== Rattus norvegicus E3 ubiquitin-protein ligase MGRN1 (Mgrn1) [Q5XIQ4] ==

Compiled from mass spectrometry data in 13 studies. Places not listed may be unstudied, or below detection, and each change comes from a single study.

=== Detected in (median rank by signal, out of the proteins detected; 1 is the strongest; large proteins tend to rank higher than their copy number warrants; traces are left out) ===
• frontal cortex: no. 2700 of 6700 (1 study)
• hippocampus: no. 3200 of 8000 (3 studies, 2500 to 3500)
• brain: no. 3100 of 6100 (2 studies, 2300 to 3900)
• heart: no. 3600 of 6700 (1 study)
• cortical neurons: no. 3200 of 4700 (1 study)
• spinal cord: no. 3800 of 6600 (3 studies, 3100 to 4400)
• INS-1E cells: no. 6800 of 10000 (1 study)

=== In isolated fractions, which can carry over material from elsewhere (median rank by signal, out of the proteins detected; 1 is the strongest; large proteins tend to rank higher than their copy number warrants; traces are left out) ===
• L6 myoblasts, membranes: no. 1600 of 6200 (1 study)
• frontal cortex, synaptosomes: no. 2000 of 6700 (1 study)